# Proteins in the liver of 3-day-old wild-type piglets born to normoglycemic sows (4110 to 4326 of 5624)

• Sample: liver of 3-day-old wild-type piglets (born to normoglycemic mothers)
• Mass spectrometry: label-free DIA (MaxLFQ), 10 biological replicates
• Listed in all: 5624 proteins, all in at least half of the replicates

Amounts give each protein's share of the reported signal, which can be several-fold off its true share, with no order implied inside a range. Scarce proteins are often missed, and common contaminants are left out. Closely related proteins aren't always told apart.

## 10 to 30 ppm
gene name,name
ABR,Active breakpoint cluster region-related protein
ABT1,Activator of basal transcription 1
ACSM5,Acyl-CoA synthetase medium chain family member 5
ADAR,Adenosine deaminase RNA specific
ADGRL2,Adhesion G protein-coupled receptor L2
AGPAT5,1-acylglycerol-3-phosphate O-acyltransferase 5
AHCTF1,AT-hook containing transcription factor 1
AKAP13,Uncharacterized protein
ALS2,Alsin Rho guanine nucleotide exchange factor ALS2
ANKRD28,Ankyrin repeat domain 28
ANKS1A,Ankyrin repeat and sterile alpha motif domain containing 1A
ARHGEF7,Rho guanine nucleotide exchange factor 7
ARL6,ADP-ribosylation factor-like protein 6
ASCC3,Activating signal cointegrator 1 complex subunit 3
B4GALT1,"Beta-1,4-galactosyltransferase 1"
BCAR1,"BCAR1 scaffold protein, Cas family member"
BICD2,BICD cargo adaptor 2
BMPER,BMP binding endothelial regulator
BST1,ADP-ribosyl cyclase/cyclic ADP-ribose hydrolase
C11orf98,Uncharacterized protein
C1GALT1,Glycoprotein-N-acetylgalactosamine 3-beta-galactosyltransferase 1
C1H9orf78,Chromosome 1 C9orf78 homolog
C4BPA,Uncharacterized protein
CAMSAP3,Calmodulin regulated spectrin associated protein family member 3
CARMIL1,Capping protein regulator and myosin 1 linker 1
CASP8,Caspase 8
CBL,E3 ubiquitin-protein ligase CBL
CCDC115,Coiled-coil domain containing 115
CD46,Membrane cofactor protein
CDC123,Cell division cycle protein 123 homolog
CEBPZ,CCAAT enhancer binding protein zeta
CHMP4A,Charged multivesicular body protein 4A
CLIC2,Chloride intracellular channel protein
CLIP1,CAP-Gly domain containing linker protein 1
CNOT7,CCR4-NOT transcription complex subunit 7
COLEC11,Collectin subfamily member 11
COMMD3,COMM domain-containing protein 3
COX19,Cytochrome c oxidase assembly factor COX19
CRLS1,Cardiolipin synthase 1
CRTAP,Cartilage-associated protein
DCAF1,DDB1 and CUL4 associated factor 1
DDX27,RNA helicase
DDX47,RNA helicase
DENND4C,DENN domain containing 4C
DHX30,RNA helicase
DNTTIP2,Deoxynucleotidyltransferase terminal interacting protein 2
DOCK8,Dedicator of cytokinesis 8
DSC2,Uncharacterized protein
DUSP28,Dual specificity phosphatase 28
EIF4EBP3,KH domain-containing protein
ELMO2,Engulfment and cell motility 2
EPN2,Epsin 2
EXOG,Exo/endonuclease G
EXOSC4,Exosome complex component RRP41
F11,Coagulation factor XI
FAM185A,Family with sequence similarity 185 member A
FGD3,"FYVE, RhoGEF and PH domain containing 3"
FHIP1B,Family with sequence similarity 160 member A2
FMO4,Dimethylaniline monooxygenase
FOXK1,Forkhead box K1
FTSJ3,pre-rRNA processing protein FTSJ3
FURIN,"Furin, paired basic amino acid cleaving enzyme"
GATC,"Glutamyl-tRNA(Gln) amidotransferase subunit C, mitochondrial"
GOLGA7,Golgin A7
GPKOW,G-patch domain and KOW motifs
GTF2F1,Transcription initiation factor IIF subunit alpha
GTF2F2,General transcription factor IIF subunit 2
HEATR5B,HEAT repeat containing 5B
HECTD3,HECT domain E3 ubiquitin protein ligase 3
HINT3,Histidine triad nucleotide binding protein 3
HRAS,GTPase HRas isoform 1
IDNK,Gluconokinase
IGF2,Insulin-like growth factor 2
ITCH,E3 ubiquitin-protein ligase
ITGA10,Integrin subunit alpha 10
ITGAL,Integrin subunit alpha L
KANK3,KN motif and ankyrin repeat domains 3
KDM1A,Lysine-specific histone demethylase
KIAA2013,Uncharacterized protein KIAA2013
LCP2,Lymphocyte cytosolic protein 2
LEMD3,Inner nuclear membrane protein Man1 isoform 1
LIMS2,LIM and senescent cell antigen-like-containing domain protein
LIN28B,Lin-28 homolog B
LMAN2L,"Lectin, mannose binding 2 like"
LOC110258309,C1q domain-containing protein
LSG1,Large 60S subunit nuclear export GTPase 1
LSP1,Lymphocyte specific protein 1
LYZ,Lysozyme
MAP2K7,Dual specificity mitogen-activated protein kinase kinase 7 isoform 1
MAX,Myc-associated factor X
ME3,Malic enzyme
METTL27,Methyltransferase like 27
MFN1,Mitochondrial mitofusin 1
MIOS,Meiosis regulator for oocyte development
MLKL,Mixed lineage kinase domain like pseudokinase
MMRN2,Multimerin 2
MRE11,Double-strand break repair protein
MRPL34,"39S ribosomal protein L34, mitochondrial"
MRPL55,Mitochondrial ribosomal protein L55
MTIF2,Mitochondrial translational initiation factor 2
MTRES1,Mitochondrial transcription rescue factor 1
MTUS1,Uncharacterized protein
NAA30,"N-alpha-acetyltransferase 30, NatC catalytic subunit"
NACC1,Nucleus accumbens associated 1
NAT9,N-acetyltransferase 9 (putative)
NBN,Nibrin
NDUFAF2,NADH:ubiquinone oxidoreductase complex assembly factor 2
NEO1,Uncharacterized protein
NFIB,Nuclear factor 1
NMD3,60S ribosomal export protein NMD3
NPTN,Neuroplastin
NRM,Nurim
NRP1,Neuropilin
NSUN4,NOP2/Sun RNA methyltransferase 4
NUBPL,Nucleotide binding protein like
NUP188,Nucleoporin 188
NVL,Nuclear VCP like
OLFML1,Olfactomedin-like domain-containing protein
OSBPL11,Oxysterol-binding protein
OSBPL2,Oxysterol-binding protein
OXNAD1,Oxidoreductase NAD binding domain containing 1
OXR1,Oxidation resistance 1
P4HA2,Procollagen-proline 4-dioxygenase
PARN,Poly(A)-specific ribonuclease PARN
PARP4,
PARVB,Parvin beta
PATL1,"PAT1 homolog 1, processing body mRNA decay factor"
PAWR,Pro-apoptotic WT1 regulator
PAXX,PAXX non-homologous end joining factor
PDE6D,"Retinal rod rhodopsin-sensitive cGMP 3',5'-cyclic phosphodiesterase subunit delta"
PDPK1,3-phosphoinositide-dependent protein kinase 1
PES1,Pescadillo homolog
PGLYRP2,N-acetylmuramoyl-L-alanine amidase
PHACTR4,Phosphatase and actin regulator 4
PHAF1,Chromosome 6 C16orf70 homolog
PI4K2A,Phosphatidylinositol 4-kinase type 2
PLCG1,"1-phosphatidylinositol 4,5-bisphosphate phosphodiesterase gamma"
PLEKHA6,Pleckstrin homology domain containing A6
PLOD2,Procollagen-lysine 5-dioxygenase
PLVAP,Plasmalemma vesicle associated protein
POFUT2,Peptide-O-fucosyltransferase
POLR1A,DNA-directed RNA polymerase subunit
PPM1L,"Protein phosphatase, Mg2+/Mn2+ dependent 1L"
PPP1R21,Coiled-coil domain-containing protein 128
PPP4R2,Protein phosphatase 4 regulatory subunit 2
PROCR,Protein C receptor
PTPRA,Protein-tyrosine-phosphatase
RAB4B,Ras-related protein Rab-4
RABL3,"RAB, member of RAS oncogene family like 3"
RABL6,"RAB, member RAS oncogene family like 6"
RANBP10,RAN binding protein 10
RBBP5,"RB binding protein 5, histone lysine methyltransferase complex subunit"
RBM12B,RNA binding motif protein 12B
RBM5,RNA binding motif protein 5
RELCH,LisH domain and HEAT repeat-containing protein KIAA1468 isoform b
RIN3,Ras and Rab interactor 3
RNASEH2C,Ribonuclease H2 subunit C
RNF123,Ring finger protein 123
RNF14,RBR-type E3 ubiquitin transferase
RNF181,Ring finger protein 181
RNLS,Renalase isoform 1
SAP30BP,SAP30 binding protein
SARAF,Store-operated calcium entry-associated regulatory factor
SCD,Stearoyl-CoA desaturase
SCYL2,SCY1 like pseudokinase 2
SDC4,Syndecan-4
SDF4,45 kDa calcium-binding protein
SELENOK,Selenoprotein K
SFXN4,Sideroflexin 4
SHANK3,SH3 and multiple ankyrin repeat domains 3
SHROOM1,Shroom family member 1
SLC25A27,Mitochondrial uncoupling protein 4 isoform X1
SLC27A3,Long-chain fatty acid transport protein 3 isoform 1
SLC44A3,Solute carrier family 44 member 3
SMARCA4,"SWI/SNF related, matrix associated, actin dependent regulator of chromatin, subfamily a, member 4"
SMDT1,"Essential MCU regulator, mitochondrial"
SMPDL3A,Acid sphingomyelinase-like phosphodiesterase
SPATA5,Vesicle-fusing ATPase
SPATS2,Uncharacterized protein
SRSF11,Serine and arginine rich splicing factor 11
STAR,U6 snRNA-associated Sm-like protein LSm1
SUGP1,SURP and G-patch domain containing 1
SUGP2,SURP and G-patch domain containing 2
SYNRG,Synergin gamma
SYT2,Synaptotagmin
TARBP2,RISC-loading complex subunit TARBP2
TBC1D5,TBC1 domain family member 5
TBC1D8B,TBC1 domain family member 8B
TFCP2,Transcription factor CP2
TGFBRAP1,Transforming growth factor beta receptor associated protein 1
TIMD4,T cell immunoglobulin and mucin domain containing 4
TIMM29,Mitochondrial import inner membrane translocase subunit Tim29
TLR3,TIR domain-containing protein
TPST1,Protein-tyrosine sulfotransferase
TRAF6,TNF receptor-associated factor 6
TRAPPC8,Trafficking protein particle complex 8
TRIM56,Tripartite motif containing 56
TRMT5,tRNA (guanine(37)-N1)-methyltransferase
TSC22D2,TSC22 domain family member 2
TUBGCP3,Gamma-tubulin complex component
UBAP1,Ubiquitin associated protein 1
UQCC3,Ubiquinol-cytochrome-c reductase complex assembly factor 3
USP16,Ubiquitin carboxyl-terminal hydrolase 16
USP4,Ubiquitin carboxyl-terminal hydrolase
USP8,Ubiquitin specific peptidase 8
UTP18,U3 small nucleolar RNA-associated protein 18 homolog
VPS33A,Vacuolar protein sorting 33A homolog
VPS33B,Uncharacterized protein
VPS37A,VPS37 C-terminal domain-containing protein
VPS37C,VPS37C subunit of ESCRT-I
VPS51,Vacuolar protein sorting-associated protein 51 homolog
VPS53,Vacuolar protein sorting-associated protein 53 homolog
VPS8,VPS8 subunit of CORVET complex
WDR11,WD repeat domain 11
WDR35,WD repeat domain 35
WIPF2,WAS/WASL-interacting protein family member 2
WWP2,E3 ubiquitin-protein ligase